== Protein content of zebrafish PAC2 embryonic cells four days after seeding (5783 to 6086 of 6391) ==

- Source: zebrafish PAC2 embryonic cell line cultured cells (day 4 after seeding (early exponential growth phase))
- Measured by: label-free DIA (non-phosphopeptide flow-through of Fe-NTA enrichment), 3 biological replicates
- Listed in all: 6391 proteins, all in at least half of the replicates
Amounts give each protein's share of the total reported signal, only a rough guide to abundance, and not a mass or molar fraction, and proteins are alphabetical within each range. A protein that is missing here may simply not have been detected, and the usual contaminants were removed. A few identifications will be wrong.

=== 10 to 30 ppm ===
- A0A8M2B9I6
- A0A8M2BG98
- A0A8M3AIV4
- A0A8M6Z0N5
- A0A8M9P1G5
- A0A8M9P850
- A0A8M9QC44
- abhd4 – (Lyso)-N-acylphosphatidylethanolamine lipase
- acsbg2 – Long-chain-fatty-acid--CoA ligase ACSBG2
- adam8a – A disintegrin and metalloproteinase domain 8a
- adat1 – tRNA-specific adenosine deaminase 1
- adcy2b – Adenylate cyclase type 2
- alkbh7 – Alpha-ketoglutarate-dependent dioxygenase alkB homolog 7, mitochondrial
- apc2 – Adenomatous polyposis coli protein 2
- apol1 – Apolipoprotein L1 isoform X2
- arhgef18b – Rho/rac guanine nucleotide exchange factor (GEF) 18b
- arrb2b – Arrb2b protein
- as3mt – Arsenite methyltransferase
- asb3 – Ankyrin repeat and SOCS box protein 3
- atg16l1 – ATG16 autophagy related 16-like 1 (S. cerevisiae)
- atg9a – Autophagy-related protein 9
- atp5if1a – ATPase inhibitor A, mitochondrial
- bcas2 – Pre-mRNA-splicing factor SPF27
- ccny – Cyclin Y
- chst6 – Sulfotransferase
- clcn4 – Chloride channel protein
- cnot10 – CCR4-NOT transcription complex subunit 10
- cobll1b – Cordon-bleu protein-like 1b isoform X4
- commd8 – COMM domain-containing protein 8
- coq4 – Ubiquinone biosynthesis protein COQ4 homolog, mitochondrial
- coq8a – Atypical kinase COQ8A, mitochondrial
- cox6a1 – Cytochrome c oxidase subunit
- cul4a – Cullin 4A
- cyp8b1.3 – Cytochrome P450 8B3
- dab2ipa – Disabled homolog 2-interacting protein isoform X2
- dcaf8 – DDB1 and CUL4-associated factor 8
- ddx28 – ATP-dependent RNA helicase
- drosha – Ribonuclease 3
- eea1 – Early endosome antigen 1
- entpd1 – Ectonucleoside triphosphate diphosphohydrolase 1
- eogt – EGF domain-specific O-linked N-acetylglucosamine transferase
- epn3a – Epsin 3a
- eps8l1a – Epidermal growth factor receptor kinase substrate 8-like protein 1a isoform X3
- ewsr1a – EWS RNA-binding protein 1a
- exoc7 – Exocyst complex component 7
- fam210b – Zgc:112435
- fam83h – Protein FAM83H
- fkbp7 – peptidylprolyl isomerase
- fuom – Fucose mutarotase
- gba2 – Non-lysosomal glucosylceramidase
- gtf2a1 – General transcription factor IIA, 1
- hdgfl2 – Hepatoma-derived growth factor-related protein 2
- hmg20a – High mobility group protein 20A
- hsf1 – Heat shock factor protein 1 isoform X1
- hspbp1 – Hsp70-binding protein 1
- ifngr1l – Cytokine receptor family member b13
- inppl1a – Phosphatidylinositol 3,4,5-trisphosphate 5-phosphatase 2A
- katnal1 – Katanin p60 ATPase-containing subunit A-like 1
- kctd15 – BTB/POZ domain-containing protein kctd15
- lamtor1 – Ragulator complex protein LAMTOR1
- larp6a – La ribonucleoprotein 6, translational regulator a
- lin54 – Protein lin-54 homolog
- lmbrd2a – G-protein coupled receptor-associated protein LMBRD2a isoform 1
- lrmda – Leucine-rich melanocyte differentiation-associated protein
- man1b1b – alpha-1,2-Mannosidase
- mapk14b – Mitogen-activated protein kinase 14B
- mcrs1 – Microspherule protein 1
- men1 – Menin
- mhc1zba – MHC class I antigen ZBA transcript variant 1
- mis18bp1 – Mis18-binding protein 1 isoform X2
- mlh1 – DNA mismatch repair protein MLH1
- mms22l – Protein MMS22-like
- mrpl42 – Large ribosomal subunit protein mL42
- msrab – Mitochondrial peptide methionine sulfoxide reductase
- mtmr12 – Myotubularin-related protein 12
- myd88 – Myeloid differentiation primary response protein MyD88
- nadsyn1 – Glutamine-dependent NAD(+) synthetase
- ndufa2 – NADH dehydrogenase [ubiquinone] 1 alpha subcomplex subunit 2
- ndufaf4 – NADH dehydrogenase [ubiquinone] 1 alpha subcomplex assembly factor 4
- ndufaf6 – NADH dehydrogenase (ubiquinone) complex I, assembly factor 6
- ndufb6 – NADH dehydrogenase [ubiquinone] 1 beta subcomplex subunit 6
- nedd1 – NEDD1 gamma-tubulin ring complex targeting factor
- nfkb1 – Nuclear factor NF-kappa-B p105 subunit isoform X1
- nom1 – Nucleolar MIF4G domain-containing protein 1
- nop16 – Nucleolar protein 16
- nsmce1 – Non-structural maintenance of chromosomes element 1 homolog
- nupr1b – Nuclear protein 1b
- otub1a – Ubiquitin thioesterase
- otub1b – Ubiquitin thioesterase
- parp12a – Poly (ADP-ribose) polymerase family, member 12a
- pcbp4 – Poly(RC)-binding protein 4 isoform X5
- pcif1 – mRNA (2'-O-methyladenosine-N(6)-)-methyltransferase
- pfklb – ATP-dependent 6-phosphofructokinase
- phf21ab – PHD finger protein 21Ab
- pik3c3 – Phosphatidylinositol 3-kinase catalytic subunit type 3
- pld1b – Phospholipase
- poglut1 – Protein O-glucosyltransferase 1 isoform X1
- polh – DNA polymerase eta
- prkcea – Protein kinase C
- prkdc – DNA-dependent protein kinase catalytic subunit
- ptpn9a – Tyrosine-protein phosphatase non-receptor type 9
- pygo2 – Pygopus homolog 2 (Drosophila)
- rbfox1 – RNA binding protein fox-1 homolog 1
- retreg2 – Reticulophagy regulator 2 isoform X1
- rhoab – Rho-related GTP-binding protein RhoA-B
- rsf1b.1 – Remodeling and spacing factor 1 isoform X2
- sdc2 – Syndecan
- si:ch211-244o22.2 – Si:ch211-244o22.2
- si:ch73-193c12.2 – Si:ch73-193c12.2
- slc23a2 – Solute carrier family 23 member 2
- slc38a5b – Slc38a3 protein
- slc44a2 – Choline transporter-like protein 2
- smc5 – Structural maintenance of chromosomes protein 5
- sparc – SPARC
- stat2 – Signal transducer and activator of transcription
- sypl2b – Synaptophysin-like protein 2b isoform X1
- tcf12 – Transcription factor 12
- tlcd3a – Ceramide synthase
- tnika – non-specific serine/threonine protein kinase
- tsc22d1 – TSC22 domain family protein 1
- ubap1 – Ubiquitin-associated protein 1
- uck2b – Uridine-cytidine kinase 2-B
- ugt1b4 – UDP-glucuronosyltransferase
- vasnb – LOC100004428 protein
- waca – WW domain-containing adapter protein with coiled-coil
- ythdc2 – RNA helicase
- zbed4 – Zinc finger BED domain-containing protein 4
- zc3h7ba – Zinc finger CCCH-type containing 7Ba
- zfyve16 – Zinc finger FYVE domain-containing protein
- zgc:153352 – Uncharacterized protein C5orf34 homolog
- zgc:65873 – UPF0690 protein C1orf52 homolog

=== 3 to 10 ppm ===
- A0A8M1RKM6
- A0A8M2BHM0
- A0A8M3AKF4
- A0A8M3ASL5
- A0A8M3AZH0
- A0A8M6YYW5
- A0A8M6Z870
- A0A8M9PSP0
- A0A8M9PY65
- A0A8M9Q957
- A0A8M9QAK0
- abtb1 – Ankyrin repeat and BTB/POZ domain-containing protein 1
- ace – Angiotensin-converting enzyme
- adck5 – Uncharacterized aarF domain-containing protein kinase 5 isoform X1
- adgrl2a – Adhesion G protein-coupled receptor L2a
- adoa – 2-aminoethanethiol (Cysteamine) dioxygenase a
- angpt1 – Angiopoietin-1
- antkmt – Adenine nucleotide translocase lysine N-methyltransferase
- aox6 – Aldehyde oxidase 6
- apaf1 – Apoptotic protease-activating factor 1
- arg2 – Arginase
- arhgap29 – Rho GTPase-activating protein 29
- arhgef37 – Rho guanine nucleotide exchange factor (GEF) 37
- ascl1b – Achaete-scute homolog 1b
- atf7a – Atf7a
- atg4c – Cysteine protease
- atp8b5a – Phospholipid-transporting ATPase
- atr – Serine/threonine-protein kinase ATR
- b3glcta – Beta-3-glucosyltransferase a
- bckdhb – 2-oxoisovalerate dehydrogenase subunit beta, mitochondrial
- bcl2l1 – Bcl-2-like protein 1
- brpf3a – Bromodomain and PHD finger-containing protein 3 isoform X1
- bud13 – BUD13 homolog
- cabin1 – Calcineurin-binding protein cabin-1 isoform X7
- cacul1 – CDK2-associated and cullin domain-containing protein 1
- casp3b – Caspase-3
- cbl – E3 ubiquitin-protein ligase CBL
- cdca7b – Cell division cycle-associated 7-like protein
- cep350 – Centrosomal protein 350
- chd5 – Chromodomain-helicase-DNA-binding protein 5 isoform X9
- chmp4c – Charged multivesicular body protein 4c
- chordc1a – Cysteine and histidine-rich domain-containing protein 1
- clasrp – CLK4-associating serine/arginine rich protein
- cnpy1 – Protein canopy-1
- cybrd1 – Plasma membrane ascorbate-dependent reductase CYBRD1
- dmac2 – Distal membrane-arm assembly complex protein 2
- dolk – dolichol kinase
- dpy19l1l – Dpy-19-like 1, like
- e2f4 – E2F transcription factor 4
- elovl5 – Elongation of very long chain fatty acids protein 5
- ephb4b – Ephrin type-B receptor 4b
- ercc4 – DNA repair endonuclease XPF
- fam98b – Family with sequence similarity 98, member B
- fbxl7 – F-box/LRR-repeat protein 7
- fcf1 – rRNA-processing protein FCF1 homolog
- foxo4 – Forkhead box O4
- frem2b – FRAS1-related extracellular matrix 2b
- fto – Alpha-ketoglutarate-dependent dioxygenase FTO
- glb1l – Beta-galactosidase-1-like protein precursor
- golim4a – Golgi integral membrane protein 4a
- golph3a – Golgi phosphoprotein 3
- gpatch8 – G patch domain-containing 8
- gstm.2 – glutathione transferase
- gstt2 – glutathione transferase
- hbegfa – Proheparin-binding EGF-like growth factor
- hmgn7 – High mobility group nucleosomal-binding domain 7
- ifit16 – Interferon-induced protein with tetratricopeptide repeats 16
- irf10 – Interferon regulatory factor 10
- itih6 – Inter-alpha-trypsin inhibitor heavy chain H6
- ivns1abpb – Influenza virus NS1A-binding protein homolog B
- kat6a – Histone acetyltransferase
- kctd2 – BTB/POZ domain-containing protein KCTD2
- kras – small monomeric GTPase
- LOC108179061 – SIN3-HDAC complex-associated factor,-like
- ltbp1 – Latent-transforming growth factor beta-binding protein 1
- lyplal1 – palmitoyl-protein hydrolase
- map2 – Microtubule-associated protein
- mapre2 – Microtubule-associated protein RP/EB family member 2
- mcc – Colorectal mutant cancer protein isoform X1
- mesd – LRP chaperone MESD
- mfap1 – Microfibrillar-associated protein 1
- mia3 – Transport and Golgi organization protein 1 homolog
- mmachc – Cyanocobalamin reductase / alkylcobalamin dealkylase
- mmgt1 – ER membrane protein complex subunit 5
- mon1bb – Vacuolar fusion protein MON1 homolog
- mpped2 – Metallophosphoesterase MPPED2
- mrm1 – Mitochondrial rRNA methyltransferase 1 homolog (S. cerevisiae)
- mtdhb – Protein LYRIC isoform X5
- naglu – Alpha-N-acetylglucosaminidase
- narfl – Cytosolic Fe-S cluster assembly factor narfl
- nat9 – Alpha/beta-tubulin-N-acetyltransferase 9
- ndc80 – Kinetochore protein NDC80 homolog
- ndufa5 – NADH dehydrogenase [ubiquinone] 1 alpha subcomplex subunit 5
- ndufa7 – NADH dehydrogenase [ubiquinone] 1 alpha subcomplex subunit 7
- nectin3 – Nectin-3-like protein
- nme9 – Thioredoxin domain-containing protein 6 isoform X1
- notch3 – Neurogenic locus notch homolog protein 3 precursor
- nras – GTPase NRas
- nt5dc2 – 5'-nucleotidase domain-containing 2
- nucb2b – Nucleobindin 2b
- os9 – Endoplasmic reticulum lectin
- oxr1a – Oxidation resistance protein 1
- pan2 – PAN2-PAN3 deadenylation complex catalytic subunit PAN2
- pank2 – pantothenate kinase
- pcdh2ab6 – Cadherin-related neuronal receptor variable 6
- pde10a – Phosphodiesterase
- pi4kb – Phosphatidylinositol 4-kinase beta
- pikfyve – 1-phosphatidylinositol 3-phosphate 5-kinase
- pkd2 – Polycystin-2
- pomk – Protein O-mannose kinase
- ppic – Peptidyl-prolyl cis-trans isomerase
- ppp1r13bb – Protein phosphatase 1, regulatory subunit 13Bb
- prelid3a – PRELI domain containing protein 3A
- prkab2 – 5'-AMP-activated protein kinase subunit beta-2
- prnprs3 – Prion protein 2
- prr12a – Proline-rich 12a
- psap – Prosaposin
- psip1a – PC4 and SFRS1 interacting protein 1a
- qki2 – Protein quaking-B
- r3hdm1 – R3H domain-containing 1
- rab35b – Ras-related protein Rab-35
- rabl3 – Rab-like protein 3
- raf1a – RAF proto-oncogene serine/threonine-protein kinase
- raf1b – RAF proto-oncogene serine/threonine-protein kinase
- rc3h1a – RING-type E3 ubiquitin transferase
- ripk2 – Receptor-interacting serine/threonine-protein kinase 2
- rnf113a – E3 ubiquitin-protein ligase RNF113A
- rras2 – RAS-related 2
- selenot1a – Thioredoxin reductase-like selenoprotein T1a
- sesn1 – Sestrin-1 isoform X1
- sh2b3 – SH2B adapter protein 3 isoform X1
- si:ch211-114c12.2 – Hi37
- si:ch211-126j24.1 – Si:ch211-126j24.1
- si:ch211-285f17.1 – Sickle tail protein homolog isoform X14
- si:dkey-12j5.1 – Si:dkey-12j5.1
- si:dkey-219c3.2 – Transcription initiation factor TFIID subunit 4 isoform X2
- si:dkey-24l11.2 – Nucleoporin NUP42
- si:dkeyp-104h9.5 – Si:dkeyp-104h9.5
- sirt3 – NAD-dependent protein deacetylase sirtuin-3, mitochondrial isoform X1
- skic3 – Superkiller complex protein 3
- slc35f6 – Solute carrier family 35 member F6
- slitrk6 – SLIT and NTRK-like family, member 6
- sp1 – Sp1 transcription factor
- st6galnac5a – Alpha-N-acetylgalactosaminide alpha-2,6-sialyltransferase 5
- st7 – Suppressor of tumorigenicity 7 protein homolog
- stx5al – Syntaxin 5A, like
- sult3st1 – Sulfotransferase
- tango6 – Transport and Golgi organization protein 6 homolog isoform X1
- tbc1d25 – TBC1 domain family member 25
- tbrg1 – Transforming growth factor beta regulator 1
- tfe3a – Tfe3a protein
- tgfbr3 – Transforming growth factor beta receptor III
- tmem126a – Transmembrane protein 126A
- tmem14a – Uncharacterized protein LOC799515
- tmem175 – Endosomal/lysosomal proton channel TMEM175
- tmem176 – Transmembrane protein 176
- tor1 – Torsin
- tpm1 – Tropomyosin 1 (alpha)
- tprkb – EKC/KEOPS complex subunit TPRKB
- tpst1l – Protein-tyrosine sulfotransferase
- trip11 – Thyroid hormone receptor interactor 11
- ttc3 – RING-type E3 ubiquitin transferase
- ugt5f1 – UDP-glucuronosyltransferase
- usp54a – Inactive ubiquitin carboxyl-terminal hydrolase 54a isoform 2
- vrk3 – Vaccinia related kinase 3
- wbp2 – WW domain-binding protein 2
- xaf1 – XIAP-associated factor 1
- xiap – E3 ubiquitin-protein ligase XIAP
- zc3h14 – Zinc finger CCCH domain-containing protein 14
- zgc:173729 – Serpin B6
- zgc:174863 – Uncharacterized protein isoform X1
- znf618 – Zinc finger protein 618
- znf839 – Zinc finger protein 839